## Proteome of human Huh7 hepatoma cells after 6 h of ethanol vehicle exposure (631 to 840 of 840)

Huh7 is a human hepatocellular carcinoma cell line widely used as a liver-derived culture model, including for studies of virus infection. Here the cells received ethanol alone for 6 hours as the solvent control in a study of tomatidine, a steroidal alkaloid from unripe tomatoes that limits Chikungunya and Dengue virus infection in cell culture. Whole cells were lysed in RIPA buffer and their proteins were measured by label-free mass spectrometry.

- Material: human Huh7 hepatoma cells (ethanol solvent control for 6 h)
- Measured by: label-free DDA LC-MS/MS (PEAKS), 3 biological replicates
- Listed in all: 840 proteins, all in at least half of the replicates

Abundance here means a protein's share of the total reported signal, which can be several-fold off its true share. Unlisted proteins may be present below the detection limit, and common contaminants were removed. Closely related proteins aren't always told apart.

rank	symbol	protein	amount (ppm)	found_in
631	SCRN1	Secernin-1	120	3/3
632	SLC25A6	ADP/ATP translocase 3	120	3/3
633	DDX46	Probable ATP-dependent RNA helicase DDX46	120	3/3
634	LUC7L2	Putative RNA-binding protein Luc7-like 2	120	3/3
635	LARP4	La-related protein 4	120	3/3
636	SQSTM1	Sequestosome-1	120	3/3
637	ALDH4A1	Delta-1-pyrroline-5-carboxylate dehydrogenase, mitochondrial	120	3/3
638	LRPAP1	Alpha-2-macroglobulin receptor-associated protein	120	3/3
639	PRDX5	Peroxiredoxin-5, mitochondrial	120	3/3
640	RPL9	Large ribosomal subunit protein uL6	120	3/3
641	SLC25A1	Tricarboxylate transport protein, mitochondrial	120	3/3
642	DARS1	Aspartate--tRNA ligase, cytoplasmic	110	3/3
643	GLOD4	Glyoxalase domain-containing protein 4	110	3/3
644	EFTUD2	116 kDa U5 small nuclear ribonucleoprotein component	110	3/3
645	CLINT1	Clathrin interactor 1	110	3/3
646	U2AF1	Splicing factor U2AF 35 kDa subunit	110	3/3
647	SSBP1	Single-stranded DNA-binding protein, mitochondrial	110	3/3
648	G6PD	Glucose-6-phosphate 1-dehydrogenase	110	3/3
649	CTTN	Src substrate cortactin	110	3/3
650	SNX3	Sorting nexin-3	110	3/3
651	H2AC7	Histone H2A type 1-D	110	3/3
652	ALDH7A1	Alpha-aminoadipic semialdehyde dehydrogenase	110	3/3
653	ABCF1	ATP-binding cassette sub-family F member 1	110	3/3
654	OAT	Ornithine aminotransferase, mitochondrial	110	3/3
655	HADHB	Trifunctional enzyme subunit beta, mitochondrial	110	3/3
656	PSMA2	Proteasome subunit alpha type-2	110	3/3
657	TPP1	Tripeptidyl-peptidase 1	110	3/3
658	HGD	Homogentisate 1,2-dioxygenase	110	3/3
659	CPD	Carboxypeptidase D	110	3/3
660	PCYT2	Ethanolamine-phosphate cytidylyltransferase	110	3/3
661	SF3B1	Splicing factor 3B subunit 1	110	3/3
662	RANGAP1	Ran GTPase-activating protein 1	110	3/3
663	SNRPA1	U2 small nuclear ribonucleoprotein A'	110	3/3
664	PSMA6	Proteasome subunit alpha type-6	110	3/3
665	PRRC2C	Protein PRRC2C	110	3/3
666	PGRMC2	Membrane-associated progesterone receptor component 2	100	3/3
667	SAE1	SUMO-activating enzyme subunit 1	100	3/3
668	EIF4G2	Eukaryotic translation initiation factor 4 gamma 2	100	3/3
669	GSS	Glutathione synthetase	100	3/3
670	SCAMP3	Secretory carrier-associated membrane protein 3	100	3/3
671	CHCHD3	MICOS complex subunit MIC19	100	3/3
672	PSMD7	26S proteasome non-ATPase regulatory subunit 7	100	3/3
673	AGFG2	Arf-GAP domain and FG repeat-containing protein 2	100	3/3
674	YWHAH	14-3-3 protein eta	100	3/3
675	AP2B1	AP-2 complex subunit beta	100	3/3
676	PSMB6	Proteasome subunit beta type-6	100	3/3
677	ABCE1	ATP-binding cassette sub-family E member 1	100	3/3
678	EIF2S2	Eukaryotic translation initiation factor 2 subunit 2	100	3/3
679	PSMD3	26S proteasome non-ATPase regulatory subunit 3	100	3/3
680	SORD	Sorbitol dehydrogenase	99	3/3
681	CYP51A1	Lanosterol 14-alpha demethylase	99	3/3
682	ATAD3B	ATPase family AAA domain-containing protein 3B	99	3/3
683	TFAM	Transcription factor A, mitochondrial	99	3/3
684	ITGA6	Integrin alpha-6	98	3/3
685	CSDE1	Cold shock domain-containing protein E1	98	3/3
686	HNRNPF	Heterogeneous nuclear ribonucleoprotein F	97	3/3
687	EIF3D	Eukaryotic translation initiation factor 3 subunit D	96	3/3
688	PSMD12	26S proteasome non-ATPase regulatory subunit 12	96	3/3
689	HP1BP3	Heterochromatin protein 1-binding protein 3	96	3/3
690	SEC22B	Vesicle-trafficking protein SEC22b	96	3/3
691	TPP2	Tripeptidyl-peptidase 2	95	3/3
692	GATAD2A	Transcriptional repressor p66-alpha	94	3/3
693	IRGQ	Immunity-related GTPase family Q protein	94	3/3
694	MCCC2	Methylcrotonoyl-CoA carboxylase beta chain, mitochondrial	94	3/3
695	IDH3A	Isocitrate dehydrogenase [NAD] subunit alpha, mitochondrial	94	3/3
696	REEP6	Receptor expression-enhancing protein 6	93	3/3
697	SEC16A	Protein transport protein Sec16A	92	3/3
698	WDR77	Methylosome protein WDR77	92	3/3
699	AKR1A1	Aldo-keto reductase family 1 member A1	91	3/3
700	UGGT1	UDP-glucose:glycoprotein glucosyltransferase 1	91	3/3
701	CPSF6	Cleavage and polyadenylation specificity factor subunit 6	91	3/3
702	ACIN1	Apoptotic chromatin condensation inducer in the nucleus	91	3/3
703	CHD4	Chromodomain-helicase-DNA-binding protein 4	90	3/3
704	EIF3F	Eukaryotic translation initiation factor 3 subunit F	90	3/3
705	SEPTIN11	Septin-11	90	3/3
706	PRPF40A	Pre-mRNA-processing factor 40 homolog A	90	3/3
707	DDX21	Nucleolar RNA helicase 2	90	3/3
708	PLOD2	Procollagen-lysine,2-oxoglutarate 5-dioxygenase 2	89	3/3
709	MTA2	Metastasis-associated protein MTA2	88	3/3
710	CAMK2D	Calcium/calmodulin-dependent protein kinase type II subunit delta	88	3/3
711	ZC3H15	Zinc finger CCCH domain-containing protein 15	87	3/3
712	CYCS	Cytochrome c	87	3/3
713	BCLAF1	Bcl-2-associated transcription factor 1	87	3/3
714	RPA1	Replication protein A 70 kDa DNA-binding subunit	87	3/3
715	PCMT1	Protein-L-isoaspartate(D-aspartate) O-methyltransferase	86	3/3
716	CHORDC1	Cysteine and histidine-rich domain-containing protein 1	86	3/3
717	PPP2R2A	Serine/threonine-protein phosphatase 2A 55 kDa regulatory subunit B alpha isoform	86	3/3
718	ATAD3A	ATPase family AAA domain-containing protein 3A	86	3/3
719	RPS24	Small ribosomal subunit protein eS24	85	3/3
720	CFL2	Cofilin-2	85	3/3
721	USP14	Ubiquitin carboxyl-terminal hydrolase 14	83	3/3
722	CPOX	Oxygen-dependent coproporphyrinogen-III oxidase, mitochondrial	83	3/3
723	ADI1	Acireductone dioxygenase	83	3/3
724	ABCD3	ATP-binding cassette sub-family D member 3	82	3/3
725	PSMB5	Proteasome subunit beta type-5	82	3/3
726	NSF	Vesicle-fusing ATPase	82	3/3
727	MYO1B	Unconventional myosin-Ib	81	3/3
728	HCFC1	Host cell factor 1	81	3/3
729	GFUS	GDP-L-fucose synthase	81	3/3
730	DDAH2	Putative hydrolase DDAH2	81	3/3
731	NUP93	Nuclear pore complex protein Nup93	80	3/3
732	JAG1	Protein jagged-1	79	3/3
733	XPO5	Exportin-5	79	3/3
734	RPN2	Dolichyl-diphosphooligosaccharide--protein glycosyltransferase subunit 2	79	3/3
735	SARS1	Serine--tRNA ligase, cytoplasmic	79	3/3
736	USP10	Ubiquitin carboxyl-terminal hydrolase 10	78	3/3
737	RAP1B	Ras-related protein Rap-1b	77	3/3
738	TOM1	Target of Myb1 membrane trafficking protein	76	3/3
739	FARSA	Phenylalanine--tRNA ligase alpha subunit	75	3/3
740	LYAR	Cell growth-regulating nucleolar protein	75	3/3
741	IGF2BP3	Insulin-like growth factor 2 mRNA-binding protein 3	75	3/3
742	RAB2A	Ras-related protein Rab-2A	74	3/3
743	SCCPDH	Saccharopine dehydrogenase-like oxidoreductase	74	3/3
744	SOD2	Superoxide dismutase [Mn], mitochondrial	74	3/3
745	PPP5C	Serine/threonine-protein phosphatase 5	73	3/3
746	EGFR	Epidermal growth factor receptor	73	3/3
747	GATM	Glycine amidinotransferase, mitochondrial	73	3/3
748	RBM25	RNA-binding protein 25	72	3/3
749	ZC3HAV1	Zinc finger CCCH-type antiviral protein 1	72	3/3
750	BAG6	Large proline-rich protein BAG6	72	3/3
751	TPX2	Targeting protein for Xklp2	72	3/3
752	EML4	Echinoderm microtubule-associated protein-like 4	72	3/3
753	ACOT1	Acyl-coenzyme A thioesterase 1	72	3/3
754	GSTK1	Glutathione S-transferase kappa 1	71	3/3
755	LSS	Lanosterol synthase	71	3/3
756	RAB8A	Ras-related protein Rab-8A	71	3/3
757	AK2	Adenylate kinase 2, mitochondrial	71	3/3
758	P4HA1	Prolyl 4-hydroxylase subunit alpha-1	70	3/3
759	ANXA1	Annexin A1	70	3/3
760	UCHL1	Ubiquitin carboxyl-terminal hydrolase isozyme L1	70	3/3
761	TPM2	Tropomyosin beta chain	70	3/3
762	UMPS	Uridine 5'-monophosphate synthase	69	3/3
763	DYNC1LI1	Cytoplasmic dynein 1 light intermediate chain 1	69	3/3
764	DNM1L	Dynamin-1-like protein	69	3/3
765	RANBP2	E3 SUMO-protein ligase RanBP2	68	3/3
766	YLPM1	YLP motif-containing protein 1	67	3/3
767	MYBBP1A	Myb-binding protein 1A	67	3/3
768	NPEPPS	Puromycin-sensitive aminopeptidase	67	3/3
769	VPS35	Vacuolar protein sorting-associated protein 35	66	3/3
770	CARS1	Cysteine--tRNA ligase, cytoplasmic	66	3/3
771	EIF3L	Eukaryotic translation initiation factor 3 subunit L	66	3/3
772	SCP2	Sterol carrier protein 2	64	3/3
773	GNAS	Guanine nucleotide-binding protein G(s) subunit alpha isoforms XLas	64	3/3
774	MARCKSL1	MARCKS-related protein	64	3/3
775	DHX30	ATP-dependent RNA helicase DHX30	63	3/3
776	SEC13	Protein SEC13 homolog	62	3/3
777	LONP1	Lon protease homolog, mitochondrial	62	3/3
778	STAT1	Signal transducer and activator of transcription 1-alpha/beta	62	3/3
779	MTHFD1L	Monofunctional C1-tetrahydrofolate synthase, mitochondrial	62	3/3
780	EIF5	Eukaryotic translation initiation factor 5	61	3/3
781	EHHADH	Peroxisomal bifunctional enzyme	61	3/3
782	DIAPH1	Protein diaphanous homolog 1	60	3/3
783	SUCLG2	Succinate--CoA ligase [GDP-forming] subunit beta, mitochondrial	59	3/3
784	PKP2	Plakophilin-2	58	3/3
785	NASP	Nuclear autoantigenic sperm protein	58	3/3
786	GCLM	Glutamate--cysteine ligase regulatory subunit	57	3/3
787	ZNF326	DBIRD complex subunit ZNF326	56	3/3
788	ARHGAP18	Rho GTPase-activating protein 18	55	3/3
789	RPRD1B	Regulation of nuclear pre-mRNA domain-containing protein 1B	55	3/3
790	PALM2AKAP2	PALM2-AKAP2 fusion protein	54	3/3
791	RAB1A	Ras-related protein Rab-1A	54	3/3
792	AFDN	Afadin	54	3/3
793	PLS3	Plastin-3	54	3/3
794	NOMO2	BOS complex subunit NOMO2	53	3/3
795	POLDIP3	Polymerase delta-interacting protein 3	52	3/3
796	SHTN1	Shootin-1	52	3/3
797	GMPPA	Mannose-1-phosphate guanylyltransferase regulatory subunit alpha	52	3/3
798	CBR1	Carbonyl reductase [NADPH] 1	51	3/3
799	LYPLA1	Acyl-protein thioesterase 1	50	3/3
800	DDX42	ATP-dependent RNA helicase DDX42	50	3/3
801	LNPK	Endoplasmic reticulum junction formation protein lunapark	50	3/3
802	DDAH1	N(G),N(G)-dimethylarginine dimethylaminohydrolase 1	49	3/3
803	TKFC	Triokinase/FMN cyclase	49	3/3
804	ERO1A	ERO1-like protein alpha	49	3/3
805	DSTN	Destrin	49	3/3
806	GLB1	Beta-galactosidase	48	3/3
807	TIA1	Cytotoxic granule associated RNA binding protein TIA1	47	3/3
808	NUP35	Nucleoporin NUP35	47	3/3
809	TGFBI	Transforming growth factor-beta-induced protein ig-h3	47	3/3
810	AIMP1	Aminoacyl tRNA synthase complex-interacting multifunctional protein 1	47	3/3
811	STK26	Serine/threonine-protein kinase 26	46	3/3
812	ACP2	Lysosomal acid phosphatase	46	3/3
813	ACADM	Medium-chain specific acyl-CoA dehydrogenase, mitochondrial	43	3/3
814	SEC23B	Protein transport protein Sec23B	43	3/3
815	COASY	Bifunctional coenzyme A synthase	42	3/3
816	SRSF5	Serine/arginine-rich splicing factor 5	40	3/3
817	POLDIP2	Polymerase delta-interacting protein 2	40	3/3
818	PGP	Glycerol-3-phosphate phosphatase	40	3/3
819	KPNA3	Importin subunit alpha-4	39	3/3
820	XPO1	Exportin-1	38	3/3
821	EIF2B4	Translation initiation factor eIF2B subunit delta	38	3/3
822	SLC25A13	Electrogenic aspartate/glutamate antiporter SLC25A13, mitochondrial	37	2/3
823	SPATS2L	SPATS2-like protein	36	3/3
824	SPR	Sepiapterin reductase	36	3/3
825	SGTA	Small glutamine-rich tetratricopeptide repeat-containing protein alpha	35	3/3
826	PRPF8	Pre-mRNA-processing-splicing factor 8	35	3/3
827	BIN1	Myc box-dependent-interacting protein 1	34	3/3
828	EBNA1BP2	Probable rRNA-processing protein EBP2	29	3/3
829	LRRFIP1	Leucine-rich repeat flightless-interacting protein 1	28	3/3
830	GGH	Gamma-glutamyl hydrolase	26	3/3
831	TPM3	Tropomyosin alpha-3 chain	26	3/3
832	KPNA4	Importin subunit alpha-3	23	3/3
833	SNX12	Sorting nexin-12	22	3/3
834	GBF1	Golgi-specific brefeldin A-resistance guanine nucleotide exchange factor 1	22	3/3
835	CPSF2	Cleavage and polyadenylation specificity factor subunit 2	21	3/3
836	RPL10	Large ribosomal subunit protein uL16	20	2/3
837	DDX39B	Spliceosome RNA helicase DDX39B	19	3/3
838	SELENBP1	Methanethiol oxidase	19	3/3
839	VPS4A	Vacuolar protein sorting-associated protein 4A	16	3/3
840	TUBB3	Tubulin beta-3 chain	16	3/3